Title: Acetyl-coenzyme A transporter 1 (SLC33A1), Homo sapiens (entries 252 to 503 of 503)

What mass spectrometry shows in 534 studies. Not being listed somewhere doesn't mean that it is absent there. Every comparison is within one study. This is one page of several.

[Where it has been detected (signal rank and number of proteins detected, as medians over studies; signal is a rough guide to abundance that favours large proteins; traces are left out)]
- HEK293 cells; rank 4100 of 7100 (27 studies, middle half 3500 to 4500)
- renal proximal tubular epithelial cells (Homo sapiens with BK polyomavirus); rank 3800 of 6400 (1 study)
- PNT1A cells; rank 3500 of 5300 (1 study)
- Capan-2 cells; rank 3400 of 4900 (1 study)
- giant cell tumor of bone cells; rank 4000 of 7000 (1 study)
- NCI-H1975 cells; rank 4300 of 7900 (1 study)
- MV4-11 cells; rank 4100 of 7400 (3 studies, 3700 to 4600)
- gastric cancer cell lines; rank 4200 of 7500 (1 study)
- transplanted colon organoids; rank 4000 of 6700 (1 study)
- renal proximal tubular epithelial cells; rank 3900 of 6400 (1 study)
- iPSC-derived astrocytes; rank 4000 of 6800 (3 studies, 1800 to 4000)
- NIH:OVCAR-3 cells; rank 3400 of 4900 (1 study)
- U-87 MG cells; rank 4300 of 7900 (2 studies, 4000 to 4600)
- organotypic epidermis; rank 4000 of 6700 (1 study)
- iPSC-derived neuronal cells; rank 4200 of 7600 (1 study)
- K562 cells; rank 3800 of 6200 (9 studies, middle half 3000 to 3900)
- PANC-1 cells; rank 4500 of 8600 (1 study)
- tumor pericytes; rank 3600 of 5600 (1 study)
- HCT116 cells; rank 4100 of 7200 (13 studies, middle half 3800 to 4300)
- DKFZ-BT40 cells; rank 3700 of 5600 (1 study)
- colorectal cancer organoids; rank 3900 of 6300 (2 studies, 3600 to 4200)
- ML-2 cells; rank 3700 of 5800 (1 study)
- kidney tubular epithelial cells; rank 4700 of 9200 (1 study)
- SW480 cells; rank 4600 of 8800 (2 studies, 4300 to 4900)
- HCCLM3 cells; rank 3800 of 5800 (1 study)
- heart left ventricle; rank 4100 of 6800 (2 studies, 2900 to 5200)
- interventricular septum; rank 3600 of 5400 (1 study)
- pancreatic stroma; rank 3600 of 5300 (1 study)
- DKFZ-BT66 cells; rank 3800 of 5700 (1 study)
- Mono-Mac-6 cells; rank 3900 of 6000 (1 study)
- kidney tubulointerstitium; rank 4100 of 6800 (1 study)
- cervical squamous cell carcinoma cells; rank 4000 of 6300 (1 study)
- H1299 cells; rank 4300 of 7500 (2 studies, 3700 to 5000)
- SH-SY5Y cells; rank 4600 of 8400 (7 studies, 2700 to 6000)
- hTERT RPE-1 cells; rank 4200 of 7100 (3 studies, 2500 to 5900)
- OV231 cells; rank 4300 of 7200 (1 study)
- HEL92.1.7 cells; rank 3800 of 5800 (1 study)
- HFFF-TERT fibroblasts (Homo sapiens with Human betaherpesvirus 5); rank 4200 of 7000 (2 studies, 3900 to 4500)
- kidney; rank 4000 of 6400 (1 study)
- THP-1 cells; rank 3900 of 6000 (3 studies, 3200 to 4100)
- synovial membrane; rank 4200 of 7000 (1 study)
- OCI-AML2 cells; rank 3900 of 6100 (1 study)
- iPSC-derived cardiomyocytes; rank 4000 of 6400 (4 studies, 3200 to 4500)
- HAP1 cells; rank 4200 of 7000 (8 studies, middle half 3400 to 4500)
- K029A cells; rank 4100 of 6600 (1 study)
- articular chondrocytes; rank 4300 of 7200 (1 study)
- HPAC cells; rank 4000 of 6100 (1 study)
- MM6 cells; rank 3900 of 5900 (1 study)
- RS4;11 cells; rank 3900 of 5800 (1 study)
- SK-MEL-147 cells; rank 4600 of 8000 (1 study)
- pleura; rank 3800 of 5500 (1 study)
- NALM-6 cells; rank 4600 of 8100 (1 study)
- RKO cells; rank 4300 of 7100 (4 studies, 3000 to 4800)
- LS174T cells; rank 4000 of 6000 (1 study)
- jejunal mucosa; rank 4100 of 6400 (1 study)
- peripheral blood mononuclear cells; rank 4100 of 6300 (2 studies, 3700 to 4500)
- thoracic aorta; rank 4300 of 6800 (1 study)
- NB4 cells; rank 4000 of 6000 (1 study)
- fibroblasts (Homo sapiens with Murine respirovirus); rank 4500 of 7300 (1 study)
- PLB-985 cells; rank 4000 of 5900 (1 study)
- ME-1 cells; rank 4000 of 5800 (1 study)
- iPSC-derived retinal pigment epithelium; rank 4600 of 7600 (1 study)
- OVCAR-8 cells; rank 4200 of 6300 (2 studies, 4000 to 4500)
- myocardium; rank 4100 of 6000 (1 study)
- U251 cells; rank 4300 of 6500 (2 studies, 3300 to 5400)
- colon organoids; rank 4600 of 7400 (1 study)
- iPSC-derived neural cells; rank 4900 of 8300 (1 study)
- mobilized peripheral blood CD34+ cells; rank 4900 of 8300 (1 study)
- MDA-MB-231 cells; rank 4500 of 7000 (9 studies, middle half 2700 to 4800)
- TEX cells; rank 4500 of 6800 (1 study)
- BT-549 cells; rank 4600 of 7200 (2 studies, 4100 to 5100)
- mammary xenograft tumor (Homo sapiens with Mus musculus); rank 5000 of 8300 (1 study)
- KBM-7 cells; rank 4800 of 7500 (1 study)
- RCC4 cells; rank 4400 of 6300 (1 study)
- A-498 cells; rank 4800 of 7400 (1 study)
- lung; rank 5500 of 9800 (2 studies, 4000 to 7000)
- lentoid bodies; rank 5200 of 8700 (1 study)
- induced pluripotent stem cells; rank 4900 of 7800 (6 studies, 2800 to 6500)
- 1321N1 cells; rank 5800 of 11000 (1 study)
- H460 cells; rank 4500 of 6500 (1 study)
- SW620 cells; rank 4500 of 6500 (1 study)
- metastatic pancreatic ductal adenocarcinoma tumor; rank 4700 of 7000 (1 study)
- trophectoderm-like cells; rank 5300 of 8600 (1 study)
- MFM223 and MDA-MB-231 cells; rank 4700 of 6900 (1 study)
- LNCaP AI cells; rank 4700 of 6700 (1 study)
- iPSC-derived astrocytes (Homo sapiens with JC polyomavirus); rank 5000 of 7600 (1 study)
- iPSC-derived macrophages; rank 5500 of 9100 (1 study)
- T47D cells; rank 4800 of 6900 (1 study)
- embryoid bodies; rank 5600 of 9500 (1 study)
- SW1990 cells; rank 4800 of 7000 (1 study)
- LP-1 cells; rank 5400 of 8100 (1 study)
- OCI-Ly1 cells; rank 5300 of 7900 (1 study)
- OPM-2 cells; rank 5400 of 8100 (1 study)
- BLM cells; rank 5400 of 7700 (1 study)
- D283 Med cells; rank 6500 of 9600 (1 study)

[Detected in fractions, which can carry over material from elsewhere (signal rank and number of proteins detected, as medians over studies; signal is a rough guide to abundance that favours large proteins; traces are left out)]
- BEAS-2B cells, cytoplasm; rank 310 of 3800 (1 study)
- HEK293T cells, SEC61b-positive ER membrane vesicles; rank 240 of 1700 (1 study)
- fibroblasts, mitochondria-enriched membranes; rank 350 of 3100 (1 study)
- HEK293T cells, REEP5-positive ER membrane vesicles; rank 410 of 3700 (1 study)
- myeloma plasma cells, cell surface; rank 500 of 2000 (1 study)
- HEK293 cells, soluble fraction; rank 880 of 4200 (1 study)
- SK-BR-3 cells, membranes; rank 680 of 2500 (1 study)
- A549 cells, late endosomes (Homo sapiens with Influenza A virus); rank 1300 of 7200 (1 study)
- RPMI 8226 cells, cell surface; rank 960 of 3400 (1 study)
- BEAS-2B cells, nucleus; rank 1000 of 3600 (1 study)
- NB-EBC1 cells, plasma membrane; rank 1300 of 5000 (1 study)
- metastatic melanoma tissue, extracellular vesicles; rank 1400 of 6000 (1 study)
- A549 cells, early endosomes (Homo sapiens with Influenza A virus); rank 1700 of 7400 (1 study)
- SK-N-BE(2)-C cells, plasma membrane; rank 1400 of 4900 (1 study)
- IMR-90 cells, soluble fraction; rank 1800 of 7100 (1 study)

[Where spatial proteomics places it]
- endoplasmic reticulum; U2OS cells, Flp-In 293 cells, MRC-5 cells, fibroblasts, liver, HEK293 cells, THP-1 cells, iNeurons, CFBE41o- cells, A549 cells

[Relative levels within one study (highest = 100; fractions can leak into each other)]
- upper aerodigestive tract cancer cell lines 100, thyroid cancer cells 95, biliary tract cancer cell lines 82, pancreas cancer cell lines 75, down to haematopoietic and lymphoid cancer cell lines 32
- hCMEC/D3 cells crude membranes 100, hCMEC/D3 cells plasma membrane 76, HBMEC/ciB cells crude membranes 70, HBMEC/ciB cells plasma membrane 39
- SK-BR-3 cells 100, HCC1937 cells 97, HCC1569 cells 74, HCC70 cells 74, down to MCF7 cells 55
- HCC1419 cells 100, BT-20 cells 75, SUM149PT cells 72, HCC1143 cells 65, down to T47D cells 39
- foreskin fibroblasts 100, induced pluripotent stem cells 37, embryoid bodies 32
- foreskin fibroblasts 100, embryoid bodies 55, embryonic stem cells 46
- HL-60 cells 100, MM1 cells 80, SIG-M5 cells 78, UT-7 cells 75, down to SKM-1 cells 23
- G-361 cells 100, RPMI-7951 cells 92, SK-MEL-3 cells 84, SK-MEL-1 cells 60, down to SH-4 cells 44
- COG-LL-394h cells 100, TALL-104 cells 91, COG-LL-355h cells 81, Kasumi-10 cells 76, down to MOLT-4 cells 42
- iPSC-derived endothelial cells 100, HUVEC 94, induced pluripotent stem cells 45
- CAL-33 cells 100, SK-N-AS cells 80, HEK293T cells 60, Jurkat cells 44
- PLC/PRF/5 cells 100, Hep3B cells 100, HuH-1 cells 72, SNU-182 cells 71, down to HLE cells 14
- LPS141 cells 100, A431 cells 98, SK-MEL-2 cells 84, NCI-H1975 cells 68, down to Jurkat cells 28
- AsPC-1 cells 100, Panc 10.05 cells 39, HPAC cells 30, PANC-1 cells 26, down to MIA PaCa-2 cells 13
- NOMO-1 cells 100, MOLM-16 cells 57, K562 cells 38
- fractions of HEK293T cells: REEP5-positive ER membrane vesicles 100, microsomes 11, whole 4
- fractions of HEK293T cells: SEC61b-positive ER membrane vesicles 100, microsomes 8, whole 4
- fractions of MDA-MB-231 cells: motile vesicles 100, large extracellular vesicles 90, blebbisomes 49, small extracellular vesicles 9

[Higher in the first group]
- osteogenic induction for 14 days vs growth medium (day 0), mock control cells, in human ASC/TERT1 adipose-derived mesenchymal stem cells carrying an empty vector: 4.1× (n=3)
- EBV infection (14 days) vs uninfected, in primary B cells isolated from human peripheral blood and cultured: 1.6× (n=3)
- EBV infection (28 days) vs uninfected, in primary B cells isolated from human peripheral blood and cultured: 1.7× (n=3)
- triple-negative breast tumor vs matched adjacent non-tumor tissue, in surgically resected breast tissue from patients with triple-negative breast cancer: 1.6× (n=9)
- covalent PIN1 inhibitor CL41 vs DMSO, in cultured human cells: 1.4× (n=2)
- covalent PIN1 inhibitor CL71 vs DMSO, in cultured human cells: 1.3× (n=2)
- Torin plus ATR inhibitor vs Torin alone, in cultured human cells (FamB set): 1.4× (n=4)
- FBL knockdown vs scrambled control, 48 h, in cultured human cells: 1.4× (n=3)
- FBL knockdown vs scrambled control, 96 h, in cultured human cells: 1.5× (n=3)
- STM METTL3 inhibitor vs DMSO, in cultured human cells: 1.3× (n=4)
- 120 days of differentiation vs undifferentiated stem cells, in human neocortex-derived neuroepithelial stem cell cultures: 1.7× (n=2)
- 5 µM FRB44 vs untreated, in patient-derived GNS166 glioma stem cells cultured as adherent neural stem cell cultures: 1.5× (n=4)
- E326K GCase overexpression vs empty vector, in human Flp-In T-REx HEK293 cells inducibly expressing V5-FLAG-tagged GCase or empty vector: 1.4× (n=2)
- L444P GCase overexpression vs empty vector, in human Flp-In T-REx HEK293 cells inducibly expressing V5-FLAG-tagged GCase or empty vector: 1.3× (n=2)
- YME1L siRNA vs control siRNA, in Tim8b knockout, in mitochondria isolated from human HEK293 cells: 3.2× (n=3)
- hypoxia (1% O2, 1 week) vs normoxia (21% O2), in human HEK293 wild-type cells: 1.8× (n=3)
- MG132 vs DMSO in cysteine-free medium, in human HEK293T cells: quantified only in MG132 cys-free (n=4)
- Torin2 (24 h) vs DMSO, in human HMC3 microglial cells: 1.6× (n=3)
- miR-940 overexpression vs control pre-miR transfection, in human HT-1080 fibrosarcoma cells: 1.7× (n=4)
- RSL3 vs vehicle (DMSO), in human HT-1080 fibrosarcoma cells: 1.4× (n=3)
- PHD2 and GSTP1 double knockout vs control, in human HT29 colorectal cancer cells: 1.6× (n=3)
- 50 µM mitragynine (24 h) vs DMSO vehicle, in human HT-29 colorectal adenocarcinoma cells: 1.6× (n=5)
- Inflachromene (5 days) vs untreated, in proliferative early-passage human IMR90 lung fibroblasts: 1.6× (n=3)
- Ngn2-induced neurons (18 days) vs hiPSCs, in human hiPSC-derived Ngn2-induced neurons vs human hiPSCs: 2.3× (n=2)
- day 8 vs day 0 of neuronal differentiation, in H9 human embryonic stem cells differentiating into induced neurons by NGN2 induction: 1.4× (n=2)
- day 10 vs day 0 of neuronal differentiation, in H9 human embryonic stem cells differentiating into induced neurons by NGN2 induction: 1.4× (n=2)
- day 12 vs day 0 of neuronal differentiation, in H9 human embryonic stem cells differentiating into induced neurons by NGN2 induction: 1.4× (n=2)
- day 60 vs day 5 of maturation, cTnC D65A mutant, in human iPSC-derived cardiomyocytes: 2.5× (n=3)
- iPSC-derived endothelial cells (day 21) vs undifferentiated iPSCs, in human iPSC-derived endothelial cells vs human induced pluripotent stem cells: 2.3× (n=3)
- day 17 of differentiation vs day 0, in human induced pluripotent stem cells differentiated into keratinocytes in culture: 1.7× (n=5)
- day 4 of differentiation vs day 0 iPSCs, in human Ff-I01 iPSCs differentiated into hepatocyte-like cells in 2D culture: 3.5× (n=2)
- day 7 of differentiation vs day 0 iPSCs, in human Ff-I01 iPSCs differentiated into hepatocyte-like cells in 2D culture: 2.8× (n=3)
- day 9 of differentiation vs day 0 iPSCs, in human Ff-I01 iPSCs differentiated into hepatocyte-like cells in 2D culture: 1.9× (n=3)
- day 11 of differentiation vs day 0 iPSCs, in human Ff-I01 iPSCs differentiated into hepatocyte-like cells in 2D culture: 2.2× (n=3); this study has 3 more such comparisons
- ATP6V1E1 knockdown vs non-targeting control, in lysosomes isolated by Lyso-IP from human K562 CRISPRi cells (total lysosomal extract): 1.3× (n=3)
- differentiation day 3 (72 h) vs proliferating myoblasts (day -1), in immortalized human KM155C25 skeletal muscle satellite cells: 1.4× (n=3)
- differentiation day 4 (96 h) vs proliferating myoblasts (day -1), in immortalized human KM155C25 skeletal muscle satellite cells: 1.5× (n=3)
- 10 nM R1881 vs ethanol vehicle, in human LNCaP cells grown in charcoal-stripped serum medium: 1.9× (n=3)
- compound T (48 h) vs DMSO, in human LNCaP cells: 2.1× (n=3)
- lung tumor vs normal tumor-adjacent tissue, in lung tissue of non-small cell lung cancer patients: 1.6× (n=25)
- long-term estrogen-deprived (LTED) cells in their own estrogen-free medium vs parental cells in normal medium, in human MCF7 breast cancer cells: 1.7× (n=3)
- long-term estrogen deprivation vs parental regular medium, in human MCF7 breast cancer cells: 1.6× (n=3)
- palbociclib (7 days) vs DMSO, in serum-containing medium, in human MDA-MB-231 breast cancer cells: 1.6× (n=2)
- palbociclib (7 days) vs DMSO, serum-free medium for the last 24 h, in human MDA-MB-231 breast cancer cells: 1.5× (n=3)
- radioresistant vs parental (radiosensitive), in human MDA-MB-231 triple-negative breast cancer cells: 1.6× (n=3)
- day 59 duct-like organoids vs day 13 pancreatic progenitors, in pancreatic cells differentiated in vitro from human embryonic stem cell line HUES8: 2.4× (n=3)
- PC3 prostate cancer cells vs benign RWPE-1 cells, both in MEM, in human PC3 prostate cancer cells vs human RWPE-1 benign prostate epithelial cells: 1.9× (n=3)
- day 8 vs day 0 of neuronal induction, 2D culture, in human ReNcell neural stem cells differentiated into neurons: 1.6× (n=2)
- day 18 vs day 0 of neuronal induction, 2D culture, in human ReNcell neural stem cells differentiated into neurons: 1.5× (n=2)
- day 8 vs day 0 of neuronal induction, 3D culture, in human ReNcell neural stem cells differentiated into neurons: 1.4× (n=2)
- day 18 vs day 0 of neuronal induction, 3D culture, in human ReNcell neural stem cells differentiated into neurons: 1.5× (n=2)
- 10 µM TBBPA vs DMSO (8 days), in in vitro differentiated human SGBS adipocytes: 2.7× (n=4)
- 10 µM TCBPA vs DMSO (8 days), in in vitro differentiated human SGBS adipocytes: 2× (n=4)
- differentiation for 10 days vs undifferentiated, wild type, in human SH-SY5Y neuroblastoma cells: 1.6× (n=3)
- hypoxia vs normoxia, both at pH 7.4, in human SW1222 colorectal cancer cells: 2.3× (n=3)
- PMA-differentiated M0 macrophages vs undifferentiated THP-1 monocytes, in PMA-differentiated human THP-1 macrophages vs human THP-1 cells: 2.1× (n=3)
- temozolomide for 6 days vs untreated, in human U251 glioblastoma cells under continuous temozolomide treatment: 1.7× (n=5)
- CPSF6 knockdown vs non-silencing control, both at 37 °C, in human U-2 OS osteosarcoma cells: quantified only in CPSF6 KD 37 °C (n=4)
- CPSF6 knockdown vs non-silencing control, both at 39 °C, in human U-2 OS osteosarcoma cells: 1.5× (n=4)
- 1 nM R1881 for 28 h vs DMSO, in human VCaP prostate cancer cells after 2 days in hormone-deprived medium: 1.9× (n=3)

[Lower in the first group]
- SARS-CoV-2 infection vs mock, in primary human brain astrocytes cultured from healthy cortical tissue: 1.4× (n=3)
- HIV-1 and SARS-CoV-2 co-infection vs mock, in primary human brain astrocytes cultured from healthy cortical tissue: 1.5× (n=3)
- 90 days of differentiation vs undifferentiated stem cells, in human neocortex-derived neuroepithelial stem cell cultures: 1.8× (n=3)
- neoplastic parenchyma vs histologically healthy acinar parenchyma, in microdissected parenchymal regions of pancreas from pancreatic ductal adenocarcinoma patients: 2.2× (n=9)
- HNF4A DNA-binding domain deletion vs wild type, at day 9, in hepatic progenitor cells (day 9 of differentiation) derived from human embryonic stem cells: 1.6× (n=4)
- venetoclax-azacitidine resistant subline vs parental, in human HL-60 acute myeloid leukemia cells: 1.5× (n=4)
- iPSC 201B7 vs parental dermal fibroblasts, in human induced pluripotent stem cells 201B7 vs human dermal fibroblasts HDF1388 in culture: 2.6× (n=3)
- day 14 of neuronal differentiation vs undifferentiated iPSCs, in human KOLF2.1J iPSCs differentiated into neurons in culture: 1.7× (n=5)
- day 21 of neuronal differentiation vs undifferentiated iPSCs, in human KOLF2.1J iPSCs differentiated into neurons in culture: 2.1× (n=5)
- day 28 of neuronal differentiation vs undifferentiated iPSCs, in human KOLF2.1J iPSCs differentiated into neurons in culture: 2.6× (n=5)
- day 5 vs day 3 of doxycycline-induced NGN3 differentiation, in human NGN3-inducible iPSC-derived neurons (NGN3m line) differentiated in culture: 2.7× (n=3)
- chronic BRAF-inhibitor resistant vs parental, both DMSO-treated, in human K029A melanoma cells: 1.5× (n=3)
- pomalidomide (24 h) vs DMSO, in human MM.1S multiple myeloma cells: 2.1× (n=2)
- palbociclib (24 h) vs DMSO, in human MM.1S multiple myeloma cells: 1.5× (n=2)
- day 10 vs day 1 of differentiation, with IGF1, in primary human myotubes differentiated in culture from skeletal muscle myoblasts in serum-free medium: 1.5× (n=4)
- acinar cell carcinoma vs normal, in formalin-fixed paraffin-embedded pancreas tissue from people: 2.2× (n=9)
- pancreatoblastoma vs normal, in formalin-fixed paraffin-embedded pancreas tissue from people: 3.6× (n=9)
- pancreatic ductal adenocarcinoma vs normal, in formalin-fixed paraffin-embedded pancreas tissue from people: quantified only in normal (n=9)
- pancreatoblastoma vs acinar cell carcinoma, in formalin-fixed paraffin-embedded pancreas tissue from people: 1.7× (n=10)
- signet ring carcinoma cells vs non-cancerous epithelial cells, in laser-microdissected cells from formalin-fixed prostate tissue of a patient with signet ring cell carcinoma: 2.4× (n=3)
- JNJ-64619178 plus indisulam (96 h) vs DMSO, in human PSN1 pancreatic cancer cells: 2.9× (n=8)

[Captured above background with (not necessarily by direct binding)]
- HA-SARS-CoV-2 NSP6 pull-down vs control pull-down, in anti-HA pull-downs from human A549 cells expressing HA-tagged viral proteins: quantified only in SARS2 NSP6 (n=4)
- ADAR1 p150 EAA mutant bait vs GFP control bait, no interferon, in tagged-bait pull-downs from human Flp-In T-REx 293 cells: quantified only in p150 EAA untreated (n=3)
- TurboID-NUDT5 vs TurboID-GFP, in streptavidin pull-downs from human HEK293 Flp-In cells expressing doxycycline-induced TurboID-NUDT5, grown with adenosine and biotin vs streptavidin pull-downs from human HEK293 Flp-In cells expressing doxycycline-induced TurboID-GFP, grown with adenosine and biotin: 2.1× (n=3)
- FAM134B BiCAP pull-down vs control vector pull-down, in anti-GFP BiCAP pull-downs from human HEK293T cells co-expressing V1 and V2 constructs: 10× (n=3)
- FLAG-USP19 pull-down vs FLAG-MXRA8 pull-down, in anti-FLAG pull-downs from human HEK293T cells: 2.8× (n=4)
- PLD3-FLAG pull-down vs untagged PLD3 control, in anti-FLAG pull-downs from human HEK293T cells co-expressing PLD3 and FICD: quantified only in PLD3-FLAG bait (n=3)
- TurboID-TMEM120A vs TurboID-NES, in streptavidin pull-downs from ER membrane fractions of human HEK293T cells treated with oleic acid: 12× (n=3)
- APH1A-miniTurbo pull-down vs GFP-miniTurbo, both DMSO, in streptavidin pull-downs of miniTurbo proximity labelling in human KBM7 cells: 4.4× (n=3)
- probe 1 vs Navtemadlin alone without probe, in streptavidin-enriched proteins from human SJSA-1 cells photo-crosslinked with clickable probes: quantified only in Probe 1 (n=4)
- probe 2 vs Navtemadlin alone without probe, in streptavidin-enriched proteins from human SJSA-1 cells photo-crosslinked with clickable probes: quantified only in Probe 2 (n=4)
- Env BioID vs negative control, in BioID proximity-labelled proteins from human T-REx HEK293 cells: 7.3× (n=4)
- NS2A BioID vs negative control, in BioID proximity-labelled proteins from human T-REx HEK293 cells: 10× (n=3)
- NS2B BioID vs negative control, in BioID proximity-labelled proteins from human T-REx HEK293 cells: 7.8× (n=4)
- NS4A BioID vs negative control, in BioID proximity-labelled proteins from human T-REx HEK293 cells: 25× (n=4)
- NS4B BioID vs negative control, in BioID proximity-labelled proteins from human T-REx HEK293 cells: 13× (n=4)

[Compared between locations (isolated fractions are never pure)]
- primary adipocytes vs stromal vascular fraction, in Homo sapiens: 2.8× higher (n=7)
- blood outgrowth endothelial cells vs umbilical vein endothelial cells, both untreated, in Homo sapiens: 2.1× higher (n=3)
- density fraction 7 (mitochondria-enriched EVs) vs fraction 4 (endo-lysosomal-enriched EVs), in extracellular vesicles isolated by density gradient from postmortem brain tissue of individuals with Alzheimer's disease: 1.7× higher (n=8)
- membrane/organelle fraction vs cytosol, resting cells, in Homo sapiens CD4+ T cells: 4.8× higher (n=3)
- isolated cerebral vessels vs bulk cortical tissue, in cortical brain tissue of healthy adult humans: 3.1× higher (n=4)
- fibroblasts vs iPSCs, in Homo sapiens: 2.7× higher (n=3)
- foreskin fibroblasts vs H9 embryonic stem cells, in Homo sapiens: 1.4× higher (n=3)
- foreskin fibroblasts vs HS980 embryonic stem cells, in Homo sapiens: 2.1× higher (n=3)
- plasma membrane vs crude membrane in HBMEC/ciB cells, in Homo sapiens HBMEC/ciB cells: 1.7× lower (n=3)
- HBMEC/ciB vs hCMEC/D3 plasma membrane, in Homo sapiens plasma membrane: 1.8× lower (n=3)
- immortalized HCMEC/D3 cells vs primary HBMVEC, in Homo sapiens: 1.6× lower (n=3)
- microsomes vs cell lysate, in human HEK293T cells expressing cleavable epitope-tagged REEP5: 2.4× higher (n=3)
- microsomes vs cell lysate, in human HEK293T cells expressing cleavable epitope-tagged SEC61b: 2.2× higher (n=3)
- HUVECs vs iPSCs, in Homo sapiens: 2.1× higher (n=3)
- liver sinusoidal endothelial cells vs hepatocytes, in Homo sapiens: 3.2× lower (n=3)
- MoVes vs small EVs, in extracellular vesicles from human MDA-MB-231 breast cancer cells: 11× higher (n=3)
- ductal organoids vs exocrine tissue, in Homo sapiens: 5× lower (n=2)
- fibroblast-like synoviocytes vs mesenchymal stromal cells, in Homo sapiens: 1.9× lower (n=5)

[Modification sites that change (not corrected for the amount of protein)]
- S2 phosphorylation (O00400): LB-100 (4 µM, 12 h) vs untreated, in human SW-480 colorectal adenocarcinoma cells: 1.6× higher (n=4)
- S22 phosphorylation (O00400): HBSS starvation (1 h) vs fed DMEM, in human A549 cells: 2.9× higher (n=6)
- S22 phosphorylation (O00400): glucagon vs vehicle, in human hepatocellular carcinoma cells, phosphopeptide-enriched: 3× higher (n=4)
- S22 phosphorylation (O00400): vvDD-IL2 vaccinia virus infection vs mock, in human PANC-1 pancreatic carcinoma cells: 1.6× lower (n=4)
- S22 phosphorylation (O00400): USP7 inhibitor (4 h) vs untreated, in human retinal pigment epithelial cells: 1.4× higher (n=2)
- S22 phosphorylation (O00400): okadaic acid vs untreated, in human retinal pigment epithelial cells: 1.5× higher (n=3)
- S22 phosphorylation (O00400): DYRK1B-SFB overexpression (doxycycline, 36 h) vs DYRK1B control line, in human RPE1 epithelial cells: 1.7× lower (n=2)
- S22 phosphorylation (O00400): LB-100 (4 µM, 12 h) vs untreated, in human SW-480 colorectal adenocarcinoma cells: 1.9× higher (n=4)